Title: Matrix metalloproteinase-15 (MMP15) in Homo sapiens

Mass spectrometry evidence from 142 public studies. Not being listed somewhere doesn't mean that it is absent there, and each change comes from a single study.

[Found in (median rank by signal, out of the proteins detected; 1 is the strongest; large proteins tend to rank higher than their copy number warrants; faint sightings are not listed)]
• cardiac organoids [#1300 of 5200 (2 studies, 880 to 1700)]
• iPSC-derived dopaminergic neurons [#2200 of 8800 (1 study)]
• heart [#1300 of 2800 (1 study)]
• LS1034 cells [#2300 of 7900 (1 study)]
• iPSC-derived cardiomyocytes [#2400 of 6500 (3 studies, 2000 to 3500)]
• cortical organoids [#2400 of 6100 (1 study)]
• BT-20 cells [#2800 of 8100 (1 study)]
• cardiac microtissues [#1700 of 2800 (1 study)]
• iPSC-derived neural cells [#2900 of 8300 (1 study)]
• HT-1080 cells [#3000 of 8200 (1 study)]
• iPSC-derived astrocytes [#2700 of 6100 (2 studies, 2500 to 2900)]
• Hs 578T cells [#2600 of 5500 (1 study)]
• ARPE-19 cells [#2900 of 6600 (2 studies, 1900 to 3800)]
• OE33 cells [#2600 of 5500 (1 study)]
• LNCaP cells [#3600 of 8800 (1 study)]
• Huh7 cells (Homo sapiens with SARS coronavirus) [#3100 of 6500 (1 study)]
• iPSC-derived midbrain progenitor cells [#3200 of 6700 (1 study)]
• induced pluripotent stem cells [#3600 of 7700 (10 studies, middle half 3300 to 4500)]
• Huh7 cells (Homo sapiens with Severe acute respiratory syndrome coronavirus 2) [#3600 of 7600 (1 study)]
• cerebral organoids [#3400 of 6500 (2 studies, 3200 to 3600)]
• induced hepatocytes [#3200 of 5900 (1 study)]
• intestinal organoid monolayers (Homo sapiens with microbial community) [#3400 of 6300 (1 study)]
• Huh7 cells [#3700 of 7600 (7 studies, 3600 to 5100)]
• NCI-H660 cells [#4200 of 9500 (1 study)]
• jejunal enteroids [#3600 of 6700 (1 study)]
• iPSC-derived cardiac cells [#3800 of 6800 (1 study)]
• iPSC-derived astrocytes (Homo sapiens with JC polyomavirus) [#4000 of 7600 (1 study)]
• HEK293 cells [#3900 of 7200 (7 studies, 860 to 4700)]
• blood outgrowth endothelial cells [#4300 of 8300 (1 study)]
• NT2-D1 cells [#3300 of 4800 (1 study)]
• induced neurons [#4100 of 7600 (3 studies, 4000 to 4900)]
• transplanted colon organoids [#3900 of 6700 (1 study)]
• iPSC-derived midbrain dopaminergic neurons [#3900 of 6800 (2 studies, 3500 to 4300)]
• HEK293 Flp-In cells [#4400 of 8400 (1 study)]
• Flp-In 293 cells [#4200 of 7700 (1 study)]
• HCT116 cells [#4100 of 7400 (7 studies, 2700 to 6000)]
• intestinal epithelial cell monolayers [#3700 of 5500 (1 study)]
• 22Rv1 cells [#4200 of 7300 (1 study)]
• enteroids [#3900 of 6300 (1 study)]
• HUVEC [#4600 of 8500 (1 study)]
• colon organoids [#4300 of 7500 (1 study)]
• D283 Med cells [#4900 of 9600 (1 study)]
• brain organoids (Homo sapiens with Oropouche virus) [#3700 of 5200 (1 study)]
• HT-29 cells [#4600 of 8300 (4 studies, 2900 to 4900)]
• Calu-3 cells [#4400 of 7400 (1 study)]
• proximal tubular epithelial cells [#4100 of 6400 (1 study)]
• embryoid bodies [#4400 of 7200 (1 study)]
• cardiac endothelial cells [#4700 of 8400 (1 study)]
• DLD-1 cells [#5000 of 8900 (3 studies, 3300 to 6500)]
• KM12C cells [#4300 of 6800 (1 study)]
• embryonic stem cells [#4800 of 8100 (4 studies, 3400 to 6300)]
• Huh7 cells (Homo sapiens with MERS coronavirus) [#4400 of 6900 (1 study)]
• colon goblet cells [#4400 of 6800 (1 study)]
• HepG2 cells [#4800 of 8200 (7 studies, 2700 to 6200)]
• lentoid bodies [#5000 of 8700 (1 study)]
• kidney endothelial cells [#4900 of 8500 (1 study)]
• prostate cancer cells [#5300 of 9600 (1 study)]
• TT cells [#4900 of 8100 (1 study)]
• MCF-7 cells [#4900 of 8300 (2 studies, 4900 to 5000)]
• iPSC-derived neuronal cells [#4900 of 7600 (1 study)]
• melanoma cells [#4900 of 7400 (1 study)]
• foreskin fibroblasts [#4800 of 7200 (1 study)]
• trophectoderm-like cells [#5500 of 8600 (1 study)]
• Calu-3 cells (Homo sapiens with Severe acute respiratory syndrome coronavirus 2) [#5100 of 7400 (1 study)]
• Flp-In T-REx 293 cells [#5400 of 8300 (1 study)]
• lung endothelial cells [#5500 of 8500 (1 study)]
• A549 cells [#5500 of 7900 (1 study)]
• HEK293T cells [#5900 of 8900 (2 studies, 5400 to 6400)]
• liver endothelial cells [#5700 of 8400 (1 study)]
• brain endothelial cells [#5800 of 8500 (1 study)]
• aortic endothelial cells [#5900 of 8600 (1 study)]

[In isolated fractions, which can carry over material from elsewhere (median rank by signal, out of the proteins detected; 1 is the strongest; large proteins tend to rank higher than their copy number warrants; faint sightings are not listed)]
• iPSC-derived cardiomyocytes, culture medium [#75 of 1500 (1 study)]
• PANC-1 cells, cell surface [#98 of 1400 (1 study)]
• MIA PaCa-2 cells, cell surface [#160 of 1300 (1 study)]
• HaCaT cells, cell surface [#160 of 1100 (1 study)]
• HF-TERT fibroblasts, cell surface (Homo sapiens with human cytomegalovirus) [#210 of 1700 (1 study)]
• colorectal cancer organoids, culture medium [#340 of 3700 (1 study)]
• T128 cells, cell surface [#310 of 2800 (1 study)]
• A549 cells, early endosomes (Homo sapiens with Influenza A virus) [#610 of 7400 (1 study)]
• A549 cells, late endosomes (Homo sapiens with Influenza A virus) [#680 of 7200 (1 study)]
• neuroblastoma xenograft, plasma membrane [#850 of 4400 (1 study)]
• iPSC-derived astrocytes, extracellular vesicles [#800 of 3600 (1 study)]
• iPSC-derived astrocytes, extracellular vesicles (Homo sapiens with JC polyomavirus) [#810 of 3600 (1 study)]
• NLF cells, plasma membrane [#1100 of 4300 (1 study)]
• LS1034 cells, culture medium [#1300 of 5700 (1 study)]
• NB-EBC1 cells, plasma membrane [#1400 of 5000 (1 study)]

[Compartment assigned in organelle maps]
• plasma membrane [NCI-H322 cells, liver, HEK293 cells, iNeurons]

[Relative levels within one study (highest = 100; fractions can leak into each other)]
• biliary tract cancer cell lines 100, endometrium cancer cell lines 61, upper aerodigestive tract cancer cell lines 50, prostate cancer cell lines 45, down to haematopoietic and lymphoid cancer cell lines 12
• HCC70 cells 100, MCF7 cells 53, SK-BR-3 cells 50, HCC1937 cells 44, down to HCC1569 cells 26
• BT-20 cells 100, CAL-51 cells 83, MCF7 cells 72, SUM149PT cells 61, down to MDA-MB-157 cells 40
• SUM185PE cells 100, HCC2157 cells 77, HCC1937 cells 70, HCC1599 cells 66, down to MDA-MB-231 cells 40
• induced pluripotent stem cells 100, embryoid bodies 62, foreskin fibroblasts 50
• HT-29 cells 100, induced pluripotent stem cells 63, RKO cells 11

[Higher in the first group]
• human A375 melanoma cells; A922500 (DGAT1 inhibitor, 72 h) vs untreated: 1.8x (n=3)
• 10-week cortical organoids differentiated from human induced pluripotent stem cells vs human induced pluripotent stem cells (UCLiOO017-A-1 line); cortical organoids (IDMA medium) vs undifferentiated iPSCs: 1.9x (n=3)
• cultured human cells (FamC set); Torin plus ATR inhibitor vs Torin alone: 1.8x (n=4)
• human neural stem cells differentiated in culture for 14 days vs human neural stem cells in culture; 14 days of differentiation (PBS) vs undifferentiated: 1.9x (n=3)
• human Huh7 hepatoma cells; 10 mM FAC vs untreated: 2.4x (n=4)
• human Huh7 hepatoma cells; 10 mM FAC with copper vs untreated: 2.3x (n=4)
• human induced pluripotent stem cells 201B7 vs human dermal fibroblasts HDF1388 in culture; iPSC 201B7 vs parental dermal fibroblasts: 6.8x (n=3)
• human iPSC-derived cardiomyocytes; day 60 vs day 5 of maturation, wild type: 13x (n=3)
• human Ff-I01 iPSCs differentiated into hepatocyte-like cells in 2D culture; day 4 of differentiation vs day 0 iPSCs: 1.6x (n=2)
• human Ff-I01 iPSCs differentiated into hepatocyte-like cells in 2D culture; day 7 of differentiation vs day 0 iPSCs: 2.9x (n=3)
• human Ff-I01 iPSCs differentiated into hepatocyte-like cells in 2D culture; day 9 of differentiation vs day 0 iPSCs: 2.6x (n=3)
• human Ff-I01 iPSCs differentiated into hepatocyte-like cells in 2D culture; day 11 of differentiation vs day 0 iPSCs: 3.6x (n=3); this study has 3 more such comparisons
• lysosomes isolated by Lyso-IP from human K562 CRISPRi cells (total lysosomal extract); ATP6V1E1 knockdown vs non-targeting control: 2.9x (n=3)
• serum-free culture medium of human MDA-MB-231 breast cancer cells; palbociclib (7 days) vs DMSO: 1.4x (n=3)
• human NB1 neuroblastoma cells; ALKAL2 with lorlatinib vs ALKAL2 alone, 24 h: 1.8x (n=2)
• human ReNcell neural stem cells differentiated into neurons; day 3 vs day 0 of neuronal induction, 2D culture: 3x (n=2)
• human ReNcell neural stem cells differentiated into neurons; day 8 vs day 0 of neuronal induction, 2D culture: 2.4x (n=2)
• human ReNcell neural stem cells differentiated into neurons; day 18 vs day 0 of neuronal induction, 2D culture: 1.5x (n=2)
• human ReNcell neural stem cells differentiated into neurons; day 3 vs day 0 of neuronal induction, 3D culture: 1.7x (n=2)
• human ReNcell neural stem cells differentiated into neurons; day 8 vs day 0 of neuronal induction, 3D culture: 1.7x (n=2)
• in vitro differentiated human SGBS adipocytes; rosiglitazone vs DMSO (4 days): 1.7x (n=4)
• in vitro differentiated human SGBS adipocytes; 10 µM TBBPS vs DMSO (4 days): 1.8x (n=4)
• in vitro differentiated human SGBS adipocytes; 10 µM TCBPS vs DMSO (4 days): 1.7x (n=4)
• in vitro differentiated human SGBS adipocytes; rosiglitazone vs DMSO (8 days): 1.7x (n=3)
• human SH-SY5Y neuroblastoma cells; differentiated vs undifferentiated, wild type: quantified only in Diff WT (n=3)
• human SH-SY5Y neuroblastoma cells; retinoic acid then retinoic acid plus TPA in 10% FBS for 6 days vs undifferentiated: 2.4x (n=3)
• human SH-SY5Y neuroblastoma cells; retinoic acid in 3% FBS for 6 days vs undifferentiated: 2x (n=3)
• human SH-SY5Y neuroblastoma cells; retinoic acid then retinoic acid plus TPA in 3% FBS for 6 days vs undifferentiated: 1.8x (n=3)

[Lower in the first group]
• human A431 epidermoid carcinoma cells; gefitinib (24 h) vs untreated, both with BCL6 siRNA: 1.4x (n=3)
• differentiated polarized monolayers of human ARPE-19 cells; LPS (24 h) vs untreated: 1.3x (n=3)
• surgically resected breast tissue from patients with triple-negative breast cancer; triple-negative breast tumor vs matched adjacent non-tumor tissue: 2.3x (n=9)
• human Calu-3 cells; SARS-CoV-2 infection (24 h) vs mock: 1.6x (n=3)
• cultured human cells; covalent PIN1 inhibitor CL41 vs DMSO: 1.8x (n=2)
• cultured human cells; covalent PIN1 inhibitor CL71 vs DMSO: 1.6x (n=2)
• conditioned medium of human DiFi colorectal cancer cells; 3D bioreactor vs 2D plate culture, exomeres: quantified only in Exomere 2D (n=3)
• embryoid bodies differentiated from human hi12 iPSCs vs human hi12 induced pluripotent stem cells; embryoid bodies vs iPSCs: 1.6x (n=3)
• human HCT116 colorectal cancer cells; BRG1 knockout after 8 months vs early time point: 2.7x (n=2)
• human HCT116 cells with auxin-inducible degron-tagged UPF1; auxin-induced UPF1 depletion (24 h) vs DMSO: 1.5x (n=4)
• human HEK293 cells; BI03058451 (1 µM, 24 h) vs DMSO: 1.6x (n=3)
• human HEK293 cells; cycloheximide (100 µg/ml, 24 h) vs DMSO: 1.6x (n=3)
• human HEK293 cells; CC-885 (1 µM, 24 h) vs DMSO: 1.4x (n=3)
• human HEK293 cells; COX6B1 knockout vs wild type: 2.2x (n=3)
• human HEK293 cells; ATP5F1B knockout vs wild type: 1.7x (n=3)
• human HEK293 cells; SDHA knockout vs control: 1.6x (n=3)
• human HEK293 wild-type cells; hypoxia (1% O2, 1 week) vs normoxia (21% O2): 1.9x (n=3)
• human HEK cells with inducible His-tagged SPG7; doxycycline-induced SPG7 E409Q vs uninduced (DMSO): 1.9x (n=5)
• human HEK293T cells; miR-34a vs negative control siRNA: 1.4x (n=5)
• human HEK293T cells; abasic-modified miR-34a vs negative control siRNA: 1.4x (n=5)
• human HepG2 hepatoma cells; diclofenac plus interleukin-6 vs interleukin-6 alone: 1.9x (n=3)
• human HepG2 hepatoma cells; diclofenac vs DMSO vehicle: 1.9x (n=3)
• human HFFF-TERT fibroblasts, cell-surface glycoprotein enrichment; vaccinia virus infection (18 h) vs mock: 2x (n=2)
• human Huh7 hepatoma cells; MERS-CoV infection (24 h) vs mock: 1.5x (n=3)
• human Huh7.5 hepatoma cells transduced with lentivirus; Zika virus infection vs mock, in empty-vector control cells: 2.2x (n=4)
• human Huh7.5 hepatoma cells transduced with lentivirus; dengue virus 2 infection vs mock, in empty-vector control cells: 3.8x (n=5)
• cultured human umbilical vein endothelial cells; interferon gamma vs untreated: 2.5x (n=3)
• H9 human embryonic stem cells differentiating into induced neurons by NGN2 induction; day 1 vs day 0 of neuronal differentiation: 2.3x (n=2)
• H9 human embryonic stem cells differentiating into induced neurons by NGN2 induction; day 2 vs day 0 of neuronal differentiation: 1.7x (n=2)
• H9 human embryonic stem cells differentiating into induced neurons by NGN2 induction; day 4 vs day 0 of neuronal differentiation: 1.8x (n=2)
• H9 human embryonic stem cells differentiating into induced neurons by NGN2 induction; day 6 vs day 0 of neuronal differentiation: 1.7x (n=2); this study has 3 more such comparisons
• human iPSC-derived cells carrying doxycycline-inducible NGN2, cultured feeder-free; day 7 of neuronal induction vs undifferentiated iPSCs: 1.7x (n=3)
• human iPSC-derived cells carrying doxycycline-inducible NGN2, cultured feeder-free; day 14 of neuronal induction vs undifferentiated iPSCs: 1.6x (n=3)
• small extracellular vesicles from the supernatant of human iPSC-derived astrocytes; TNFα and IL-1β stimulation (14 days) vs unstimulated: 7x (n=5)
• human induced pluripotent stem cells differentiated into keratinocytes in culture; day 17 of differentiation vs day 0: 2.8x (n=5)
• human induced pluripotent stem cells differentiated into keratinocytes in culture; passage 0 vs day 17 of differentiation: quantified only in Day 17 (n=5)
• human KOLF2.1J iPSCs differentiated into neurons in culture; day 3 of neuronal differentiation vs undifferentiated iPSCs: 1.5x (n=5)
• human KOLF2.1J iPSCs differentiated into neurons in culture; day 7 of neuronal differentiation vs undifferentiated iPSCs: 3.3x (n=5)
• human KOLF2.1J iPSCs differentiated into neurons in culture; day 10 of neuronal differentiation vs undifferentiated iPSCs: 2.5x (n=5)
• human KOLF2.1J iPSCs differentiated into neurons in culture; day 14 of neuronal differentiation vs undifferentiated iPSCs: 2.7x (n=5)
• human KOLF2.1J iPSCs differentiated into neurons in culture; day 21 of neuronal differentiation vs undifferentiated iPSCs: 2.2x (n=5)
• human jejunal enteroids derived from adult stem cells; apical-out suspension culture vs Matrigel culture, both in differentiation medium for 6 days: 6.4x (n=4)
• human LNCaP cells; compound T (48 h) vs DMSO: 2.4x (n=3)
• early-stage non-small cell lung cancer tumours; squamous cell carcinoma vs adenocarcinoma: 1.5x (n=32)
• human NB1 neuroblastoma cells; ALKAL2 (24 h) vs untreated: 1.7x (n=2)
• human NCI-H1944 lung adenocarcinoma cells; IFN-γ (24 h) vs no IFN-γ, both with negative control siRNA: 1.5x (n=3)
• human NCI-H1944 lung adenocarcinoma cells; IFN-γ (48 h) vs no IFN-γ, both with negative control siRNA: 2x (n=3)
• human NCI-H1944 lung adenocarcinoma cells; IFN-γ (24 h) vs no IFN-γ, both with PTP4A1 siRNA: 2.1x (n=3)
• human NCI-H1944 lung adenocarcinoma cells; IFN-γ (48 h) vs no IFN-γ, both with PTP4A1 siRNA: 2.1x (n=3)
• human OE33 oesophageal adenocarcinoma cells; radioresistant OE33R vs parental radiosensitive OE33P: 2x (n=4)
• human PaTu-8902 pancreatic cancer cells; 5 uM brequinar (7 days) vs DMSO: 1.4x (n=3)
• in vitro differentiated human SGBS adipocytes; 10 µM TBBPA vs DMSO (8 days): 2.2x (n=4)
• in vitro differentiated human SGBS adipocytes; 10 µM TCBPA vs DMSO (8 days): 1.9x (n=4)

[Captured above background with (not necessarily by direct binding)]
• streptavidin pull-downs of surface proximity-biotinylated proteins from human BLM melanoma cells; anti-PD-L1 proximity biotinylation pull-down vs IgG1 isotype control: 3.8x (n=3)
• anti-FLAG pull-downs from human Flp-In T-REx HEK293 cells inducibly expressing V5-FLAG-tagged GCase or empty vector; wild-type GCase pull-down vs empty vector control: 8x (n=2)
• anti-FLAG pull-downs from human Flp-In T-REx HEK293 cells inducibly expressing V5-FLAG-tagged GCase or empty vector; E326K GCase pull-down vs empty vector control: 8.8x (n=2)
• anti-FLAG pull-downs from human Flp-In T-REx HEK293 cells inducibly expressing V5-FLAG-tagged GCase or empty vector; L444P GCase pull-down vs empty vector control: 9.1x (n=2)
• Strep-Tactin pull-downs from human HEK293 Jump-In cells expressing Strep-HA tagged bait; SLC6A8 wild-type pull-down vs GFP alone: 16x (n=2)
• cell surface of human 293T cells; biotinylated glycoproteins vs non-biotinylated background, parental cells: 460x (n=4)
• cell surface of human 293T cells; biotinylated glycoproteins vs non-biotinylated background, TECPR2 mutant cells: 410x (n=4)
• anti-FLAG pull-downs from human Huh7 cells expressing FLAG-tagged dengue virus envelope protein; wild-type envelope pull-down vs control pull-down: 15x (n=3)
• anti-FLAG pull-downs from human Huh7 cells expressing FLAG-tagged dengue virus envelope protein; E273T envelope pull-down vs control pull-down: 14x (n=3)
• streptavidin pull-downs of newly synthesized extracellular matrix proteins from human NCI-H358 lung carcinoma cells grown in decellularized rat lung scaffolds; Ac4GalNAz-labelled pull-down vs vehicle (DMSO) pull-down: quantified only in scaffold Ac4GalNAz (n=3)
• streptavidin pull-downs from patient-derived glioblastoma culture U3017MG; surface-biotinylated capture vs control capture, hypoxia: quantified only in Surface hypoxia (n=3)

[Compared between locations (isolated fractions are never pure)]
• Homo sapiens; fibroblasts vs iPSCs: 1.9x lower (n=3)
• Homo sapiens; HepG2 cells vs PH5CH hepatocytes: 3.3x higher (n=3)
• Homo sapiens; HT-29 cells vs iPSCs: 1.6x higher (n=3)
• Homo sapiens; HUVECs vs iPSCs: quantified only in iPSC (n=3)

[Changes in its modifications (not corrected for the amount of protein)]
• K662 ubiquitylation (GlyGly on lysine) (P51511): left atrial appendage tissue of patients undergoing cardiac valve surgery; atrial fibrillation vs sinus rhythm: 2.1x higher (n=3)
• S589 phosphorylation (P51511): human pluripotent stem cells differentiating into cerebral organoids; 4 days vs 0 min of differentiation: 2.1x lower (n=4)
• S589 phosphorylation (P51511): human pluripotent stem cells differentiating into cerebral organoids; 8 days vs 0 min of differentiation: 1.6x lower (n=4)